## Cdc42ep2 (Cdc42 effector protein 2) in Rattus norvegicus

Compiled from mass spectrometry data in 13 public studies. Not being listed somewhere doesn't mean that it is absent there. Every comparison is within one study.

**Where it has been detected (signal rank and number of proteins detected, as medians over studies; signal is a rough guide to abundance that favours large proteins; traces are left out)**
cerebellar white matter | no. 1700 of 4900 (1 study)
brain | no. 2300 of 5500 (2 studies, 1400 to 3100)
spinal cord | no. 2600 of 6900 (2 studies, 640 to 4500)
lung | no. 2500 of 3900 (2 studies, 1900 to 3200)
cerebellum molecular layer | no. 2900 of 5100 (1 study)
frontal cortex | no. 4200 of 6700 (1 study)
glomerulus | no. 4300 of 6200 (1 study)
hippocampus | no. 5400 of 8900 (2 studies, 5200 to 5700)

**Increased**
frontal cortex of 30-week-old rats; spontaneously hypertensive vs Wistar Kyoto rats, both 30 weeks old: 1.9x (n=4)

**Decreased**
hippocampus of 8.5-month-old male rats; NHE6 knockout vs wild type: 2.2x (n=7)

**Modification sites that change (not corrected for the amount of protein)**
S137 and/or S141 phosphorylation (Q5PQP4): differentiated rat L6 myotubes; DNP vs untreated: 2.1x lower (n=4)
S137 and/or S141 phosphorylation (Q5PQP4): differentiated rat L6 myotubes; hyperosmotic stress vs untreated: 2x lower (n=3)